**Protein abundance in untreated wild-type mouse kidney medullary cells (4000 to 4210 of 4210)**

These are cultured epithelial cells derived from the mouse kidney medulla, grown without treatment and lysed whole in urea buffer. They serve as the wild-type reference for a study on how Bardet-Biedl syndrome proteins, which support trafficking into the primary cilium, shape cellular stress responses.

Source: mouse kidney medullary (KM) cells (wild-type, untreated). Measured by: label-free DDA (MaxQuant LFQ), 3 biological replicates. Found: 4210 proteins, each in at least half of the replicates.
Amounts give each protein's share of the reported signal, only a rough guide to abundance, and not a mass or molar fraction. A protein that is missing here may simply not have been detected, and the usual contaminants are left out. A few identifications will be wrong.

| Gene name | Name | Amount (ppm) | Found in |
| --- | --- | --- | --- |
| Rab32 | Ras-related protein Rab-32 | 4.9 | 2/3 |
| Chtf8 | Chromosome transmission fidelity protein 8 homolog | 4.9 | 2/3 |
| Fbxo11 | F-box only protein 11 | 4.9 | 2/3 |
| Sec24d | SEC24 homolog D, COPII coat complex component | 4.8 | 2/3 |
| Tubgcp3 | Gamma-tubulin complex component 3 | 4.8 | 2/3 |
| Sgf29 | SAGA-associated factor 29 | 4.8 | 3/3 |
| Lancl1 | Glutathione S-transferase LANCL1 | 4.8 | 2/3 |
| Eaf1 | ELL-associated factor 1 | 4.8 | 2/3 |
| Gltp | Glycolipid transfer protein | 4.8 | 2/3 |
| Parg | Poly(ADP-ribose) glycohydrolase | 4.8 | 2/3 |
| Fars2 | Phenylalanine--tRNA ligase, mitochondrial | 4.8 | 2/3 |
| Mcts2 | Malignant T-cell-amplified sequence 2 | 4.8 | 2/3 |
| Rex1bd | Required for excision 1-B domain-containing protein | 4.8 | 2/3 |
| Sike1 | Suppressor of IKBKE 1 | 4.8 | 2/3 |
| Micu2 | Calcium uptake protein 2, mitochondrial | 4.8 | 2/3 |
| Psmc3ip | Homologous-pairing protein 2 homolog | 4.8 | 2/3 |
| Vps53 | Vacuolar protein sorting-associated protein 53 homolog | 4.8 | 2/3 |
| Arl6ip4 | ADP-ribosylation factor-like protein 6-interacting protein 4 | 4.7 | 2/3 |
| Lzic | Protein LZIC | 4.7 | 2/3 |
| Slc12a4 | Solute carrier family 12 member 4 | 4.7 | 2/3 |
| Zmiz1 | Zinc finger MIZ domain-containing protein 1 | 4.7 | 2/3 |
| Tbc1d22a | TBC1 domain family member 22A | 4.7 | 3/3 |
| Adar | Double-stranded RNA-specific adenosine deaminase | 4.7 | 2/3 |
| Angptl2 | Angiopoietin-related protein 2 | 4.7 | 2/3 |
| Tbcc | Tubulin-specific chaperone C | 4.7 | 2/3 |
| Cdkal1 | Threonylcarbamoyladenosine tRNA methylthiotransferase | 4.7 | 3/3 |
| Crebbp | Histone lysine acetyltransferase CREBBP | 4.7 | 3/3 |
| Riok2 | Serine/threonine-protein kinase RIO2 | 4.6 | 2/3 |
| Vps50 | Syndetin | 4.6 | 2/3 |
| Ankrd52 | Serine/threonine-protein phosphatase 6 regulatory ankyrin repeat subunit C | 4.6 | 2/3 |
| Cpeb4 | Cytoplasmic polyadenylation element-binding protein 4 | 4.6 | 2/3 |
| Xrn1 | 5'-3' exoribonuclease 1 | 4.6 | 2/3 |
| Atp6ap1 | V-type proton ATPase subunit S1 | 4.6 | 2/3 |
| Zc3h8 | Zinc finger CCCH domain-containing protein 8 | 4.6 | 2/3 |
| Chek1 | Serine/threonine-protein kinase Chk1 | 4.6 | 2/3 |
| Hsbp1 | Heat shock factor-binding protein 1 | 4.6 | 2/3 |
| Atg4b | Cysteine protease ATG4B | 4.6 | 2/3 |
| Rnf7 | RING-box protein 2 | 4.5 | 2/3 |
| Fth1 | Ferritin heavy chain | 4.5 | 3/3 |
| Man1b1 | Endoplasmic reticulum mannosyl-oligosaccharide 1,2-alpha-mannosidase | 4.5 | 3/3 |
| Yeats4 | YEATS domain-containing protein 4 | 4.5 | 2/3 |
| Nkapd1 | NKAP domain containing 1 | 4.5 | 2/3 |
| Cisd2 | CDGSH iron-sulfur domain-containing protein 2 | 4.5 | 2/3 |
| Wdr73 | Integrator complex assembly factor WDR73 | 4.5 | 2/3 |
| Ndc1 | Nucleoporin NDC1 | 4.5 | 2/3 |
| Abcb10 | ATP-binding cassette sub-family B member 10, mitochondrial | 4.5 | 2/3 |
| Ilvbl | 2-hydroxyacyl-CoA lyase 2 | 4.5 | 2/3 |
| Pnisr | Arginine/serine-rich protein PNISR | 4.4 | 2/3 |
| Nr2c2 | Nuclear receptor subfamily 2 group C member 2 | 4.4 | 2/3 |
| Rybp | RING1 and YY1-binding protein | 4.4 | 2/3 |
| Clic5 | Chloride intracellular channel protein 5 | 4.4 | 2/3 |
| Hmox1 | Heme oxygenase 1 | 4.4 | 2/3 |
| Usp30 | Ubiquitin carboxyl-terminal hydrolase 30 | 4.4 | 2/3 |
| Fndc3b | Fibronectin type III domain-containing protein 3B | 4.4 | 2/3 |
| Fryl | FRY like transcription coactivator | 4.3 | 2/3 |
| Lancl2 | LanC-like protein 2 | 4.3 | 2/3 |
| Nfkbib | NF-kappa-B inhibitor beta | 4.3 | 2/3 |
| Dip2b | Disco-interacting protein 2 homolog B | 4.3 | 2/3 |
| Bcor | BCL-6 corepressor | 4.3 | 2/3 |
| Arhgap27 | Rho GTPase-activating protein 27 | 4.3 | 2/3 |
| Vps13a | Intermembrane lipid transfer protein VPS13A | 4.3 | 2/3 |
| Gphn | Gephyrin | 4.3 | 2/3 |
| Tia1 | Cytotoxic granule associated RNA binding protein TIA1 | 4.3 | 2/3 |
| Isg20l2 | Interferon-stimulated 20 kDa exonuclease-like 2 | 4.3 | 2/3 |
| Vps39 | Vam6/Vps39-like protein | 4.3 | 2/3 |
| Drosha | Ribonuclease 3 | 4.3 | 2/3 |
| Serpine1 | Plasminogen activator inhibitor 1 | 4.3 | 3/3 |
| Mgat2 | Alpha-1,6-mannosyl-glycoprotein 2-beta-N-acetylglucosaminyltransferase | 4.2 | 2/3 |
| Ddx55 | ATP-dependent RNA helicase DDX55 | 4.2 | 2/3 |
| Cyhr1 | Cysteine and histidine-rich protein 1 | 4.2 | 3/3 |
| Atf7ip | Activating transcription factor 7-interacting protein 1 | 4.2 | 2/3 |
| Pcif1 | mRNA (2'-O-methyladenosine-N(6)-)-methyltransferase | 4.2 | 2/3 |
| Jmjd6 | Bifunctional arginine demethylase and lysyl-hydroxylase JMJD6 | 4.2 | 2/3 |
| Gins4 | DNA replication complex GINS protein SLD5 | 4.2 | 3/3 |
| Telo2 | Telomere length regulation protein TEL2 homolog | 4.2 | 2/3 |
| Gabpb2 | GA-binding protein subunit beta-2 | 4.2 | 2/3 |
| Uhrf2 | E3 ubiquitin-protein ligase UHRF2 | 4.2 | 2/3 |
| Stx6 | Syntaxin-6 | 4.2 | 2/3 |
| Stk25 | Serine/threonine-protein kinase 25 | 4.1 | 2/3 |
| Slc30a9 | Proton-coupled zinc antiporter SLC30A9, mitochondrial | 4.1 | 2/3 |
| Fpgs | Folylpolyglutamate synthase, mitochondrial | 4.1 | 2/3 |
| Dhcr24 | Delta(24)-sterol reductase | 4.1 | 2/3 |
| Efnb2 | Ephrin-B2 | 4.1 | 2/3 |
| Zc2hc1a | Zinc finger C2HC domain-containing protein 1A | 4.1 | 2/3 |
| Gramd4 | GRAM domain-containing protein 4 | 4.1 | 2/3 |
| Taok3 | Serine/threonine-protein kinase TAO3 | 4 | 2/3 |
| Rabggtb | Geranylgeranyl transferase type-2 subunit beta | 4 | 2/3 |
| Ovca2 | Esterase OVCA2 | 4 | 2/3 |
| Cdc42bpg | Serine/threonine-protein kinase MRCK gamma | 4 | 2/3 |
| Taf8 | Transcription initiation factor TFIID subunit 8 | 4 | 2/3 |
| Vps13c | Intermembrane lipid transfer protein VPS13C | 4 | 2/3 |
| Ppp2r5c | Serine/threonine-protein phosphatase 2A 56 kDa regulatory subunit gamma isoform | 4 | 2/3 |
| Rer1 | Protein RER1 | 4 | 2/3 |
| Pole2 | DNA polymerase epsilon subunit 2 | 3.9 | 2/3 |
| Zfand5 | AN1-type zinc finger protein 5 | 3.9 | 2/3 |
| Med9 | Mediator of RNA polymerase II transcription subunit 9 | 3.9 | 2/3 |
| Naa35 | N-alpha-acetyltransferase 35, NatC auxiliary subunit | 3.9 | 2/3 |
| Agl | Glycogen debranching enzyme | 3.9 | 2/3 |
| Ncoa6 | Nuclear receptor coactivator 6 | 3.9 | 2/3 |
| Clcn7 | H(+)/Cl(-) exchange transporter 7 | 3.9 | 2/3 |
| Bhlhe40 | Class E basic helix-loop-helix protein 40 | 3.9 | 3/3 |
| Tcf12 | Transcription factor 12 | 3.9 | 2/3 |
| Fam210a | Protein FAM210A | 3.8 | 2/3 |
| Slc4a2 | Anion exchange protein 2 | 3.8 | 2/3 |
| Man2b1 | Lysosomal alpha-mannosidase | 3.8 | 2/3 |
| Pole4 | DNA polymerase epsilon subunit 4 | 3.8 | 2/3 |
| N4bp2l2 | NEDD4-binding protein 2-like 2 | 3.8 | 2/3 |
| Zbtb8os | Protein archease | 3.8 | 2/3 |
| Tulp3 | Tubby-related protein 3 | 3.8 | 2/3 |
| Dusp14 | Dual specificity protein phosphatase 14 | 3.7 | 2/3 |
| Smap2 | Stromal membrane-associated protein 2 | 3.7 | 2/3 |
| Rsrc1 | Serine/Arginine-related protein 53 | 3.7 | 2/3 |
| Patz1 | POZ (BTB) and AT hook-containing zinc finger 1 | 3.7 | 2/3 |
| Smdt1 | Essential MCU regulator, mitochondrial | 3.6 | 2/3 |
| Antkmt | Adenine nucleotide translocase lysine N-methyltransferase | 3.6 | 2/3 |
| Med16 | Mediator of RNA polymerase II transcription subunit 16 | 3.6 | 2/3 |
| Npat | Protein NPAT | 3.6 | 2/3 |
| Mthfsl | 5-formyltetrahydrofolate cyclo-ligase | 3.6 | 2/3 |
| Smap1 | Stromal membrane-associated protein 1 | 3.6 | 2/3 |
| Gosr2 | Golgi SNAP receptor complex member 2 | 3.6 | 2/3 |
| Tasor | Protein TASOR | 3.6 | 2/3 |
| Tmem132a | Transmembrane protein 132A | 3.6 | 3/3 |
| Mettl3 | N(6)-adenosine-methyltransferase catalytic subunit METTL3 | 3.5 | 2/3 |
| Bag5 | BAG family molecular chaperone regulator 5 | 3.5 | 2/3 |
| Gxylt1 | Glucoside xylosyltransferase 1 | 3.5 | 3/3 |
| Npr3 | Atrial natriuretic peptide receptor 3 | 3.5 | 2/3 |
| Dhx33 | ATP-dependent RNA helicase DHX33 | 3.5 | 2/3 |
| Rhbdd1 | Rhomboid-related protein 4 | 3.5 | 2/3 |
| Trip4 | Activating signal cointegrator 1 | 3.5 | 2/3 |
| Heatr5a | HEAT repeat-containing protein 5A | 3.5 | 2/3 |
| Tom1l1 | TOM1-like protein 1 | 3.5 | 2/3 |
| Yeats2 | YEATS domain-containing protein 2 | 3.4 | 3/3 |
| Stat5b/Stat5a | Signal transducer and activator of transcription 5B | 3.4 | 2/3 |
| Setd6 | N-lysine methyltransferase SETD6 | 3.4 | 2/3 |
| Mvk | Mevalonate kinase | 3.4 | 2/3 |
| Akr1b7 | Aldo-keto reductase family 1 member B7 | 3.4 | 2/3 |
| Rlim | E3 ubiquitin-protein ligase RLIM | 3.3 | 2/3 |
| Smarcd3 | SWI/SNF-related matrix-associated actin-dependent regulator of chromatin subfamily D member 3 | 3.3 | 2/3 |
| Commd7 | COMM domain-containing protein 7 | 3.3 | 2/3 |
| Enpp5 | Ectonucleotide pyrophosphatase/phosphodiesterase family member 5 | 3.3 | 2/3 |
| Psme4 | Proteasome activator complex subunit 4 | 3.3 | 2/3 |
| Pcbp3 | Poly(rC)-binding protein 3 | 3.3 | 2/3 |
| Akr1b10 | aldose reductase | 3.2 | 2/3 |
| Eya3 | Protein phosphatase EYA3 | 3.2 | 2/3 |
| Dctn5 | Dynactin subunit 5 | 3.2 | 2/3 |
| Ptpn21 | Tyrosine-protein phosphatase non-receptor type 21 | 3.2 | 2/3 |
| Ptgfrn | Prostaglandin F2 receptor negative regulator | 3.2 | 2/3 |
| Mrpl34 | Large ribosomal subunit protein bL34m | 3.2 | 2/3 |
| Dapk3 | Death-associated protein kinase 3 | 3.1 | 2/3 |
| Pter | N-acetyltaurine hydrolase | 3.1 | 3/3 |
| Myo1b | Unconventional myosin-Ib | 3.1 | 2/3 |
| Efr3a | Protein EFR3 homolog A | 3.1 | 2/3 |
| Card19 | Caspase recruitment domain-containing protein 19 | 3.1 | 2/3 |
| Maged1 | Melanoma-associated antigen D1 | 3 | 2/3 |
| Mad2l1bp | MAD2L1-binding protein | 3 | 2/3 |
| Trappc1 | Trafficking protein particle complex subunit 1 | 3 | 2/3 |
| Slbp | Histone RNA hairpin-binding protein | 3 | 2/3 |
| Trio | Triple functional domain protein | 3 | 2/3 |
| Taf12 | Transcription initiation factor TFIID subunit 12 | 3 | 2/3 |
| Slc25a17 | Peroxisomal membrane protein PMP34 | 2.9 | 2/3 |
| Ttc14 | Tetratricopeptide repeat protein 14 | 2.9 | 2/3 |
| Slc4a7 | Sodium bicarbonate cotransporter 3 | 2.9 | 2/3 |
| Nrp2 | Neuropilin-2 | 2.9 | 3/3 |
| Fntb | Protein farnesyltransferase subunit beta | 2.9 | 2/3 |
| Gemin2 | Gem-associated protein 2 | 2.9 | 3/3 |
| Vsig10 | V-set and immunoglobulin domain-containing protein 10 | 2.8 | 2/3 |
| Akap8l | A-kinase anchor protein 8-like | 2.8 | 2/3 |
| Flad1 | FAD synthase | 2.8 | 2/3 |
| Thap12 | 52 kDa repressor of the inhibitor of the protein kinase | 2.8 | 2/3 |
| Rbis | Ribosomal biogenesis factor | 2.8 | 2/3 |
| Rrad | GTP-binding protein RAD | 2.8 | 2/3 |
| Sccpdh | Saccharopine dehydrogenase-like oxidoreductase | 2.8 | 2/3 |
| Nhlrc3 | NHL repeat-containing protein 3 | 2.7 | 2/3 |
| Gale | UDP-glucose 4-epimerase | 2.7 | 2/3 |
| Kank1 | KN motif and ankyrin repeat domains 1 | 2.7 | 2/3 |
| Yaf2 | YY1-associated factor 2 | 2.6 | 2/3 |
| Cdk19 | Cyclin-dependent kinase 19 | 2.6 | 3/3 |
| Chkb | Choline/ethanolamine kinase | 2.5 | 2/3 |
| Endog | Endonuclease G, mitochondrial | 2.5 | 2/3 |
| Pias2 | E3 SUMO-protein ligase PIAS2 | 2.5 | 2/3 |
| Sarg | Specifically androgen-regulated gene protein | 2.5 | 2/3 |
| Cdh6 | Cadherin-6 | 2.5 | 2/3 |
| Rnaseh2b | Ribonuclease H2 subunit B | 2.4 | 2/3 |
| Ppp3cb | Serine/threonine-protein phosphatase 2B catalytic subunit beta isoform | 2.4 | 2/3 |
| Rin2 | Ras and Rab interactor 2 | 2.3 | 2/3 |
| Noct | Nocturnin | 2.3 | 2/3 |
| Pfn2 | Profilin-2 | 2.2 | 2/3 |
| Timmdc1 | Complex I assembly factor TIMMDC1, mitochondrial | 2.1 | 2/3 |
| Ubr3 | E3 ubiquitin-protein ligase UBR3 | 2.1 | 2/3 |
| Arg2 | Arginase-2, mitochondrial | 2.1 | 2/3 |
| Tcirg1 | V-type proton ATPase subunit a | 2 | 2/3 |
| Rpap1 | RNA polymerase II-associated protein 1 | 2 | 2/3 |
| Thap11 | THAP domain-containing protein 11 | 2 | 2/3 |
| Wnt7b | Protein Wnt-7b | 1.9 | 2/3 |
| Rnd3 | Rho-related GTP-binding protein RhoE | 1.9 | 2/3 |
| Nabp1 | SOSS complex subunit B2 | 1.9 | 2/3 |
| Znf687 | Zinc finger protein 687 | 1.9 | 2/3 |
| Tars3 | Threonine--tRNA ligase 2, cytoplasmic | 1.9 | 2/3 |
| Timm17b | Mitochondrial import inner membrane translocase subunit Tim17-B | 1.9 | 2/3 |
| Dusp11 | RNA/RNP complex-1-interacting phosphatase | 1.8 | 2/3 |
| Mterf1a/Mterf1b | Transcription termination factor 1a, mitochondrial | 1.8 | 2/3 |
| Baz1a | Bromodomain adjacent to zinc finger domain protein 1A | 1.8 | 3/3 |
| Pbx1 | Pre-B-cell leukemia transcription factor 1 | 1.8 | 2/3 |
| Faah | Fatty-acid amide hydrolase 1 | 1.7 | 2/3 |
| Pex26 | Peroxisome assembly protein 26 | 1.7 | 2/3 |
| Rnf11 | RING finger protein 11 | 1.7 | 2/3 |
| Amd1/Amd2 | S-adenosylmethionine decarboxylase proenzyme 1 | 1.5 | 2/3 |
| Ptcd1 | Pentatricopeptide repeat-containing protein 1, mitochondrial | 1.5 | 2/3 |
| Aldh6a1 | Methylmalonate-semialdehyde/malonate-semialdehyde dehydrogenase [acylating], mitochondrial | 1.4 | 2/3 |
| Grm1 | Metabotropic glutamate receptor 1 | 1.3 | 2/3 |
| Tbc1d12 | TBC1 domain family member 12 | 1.3 | 2/3 |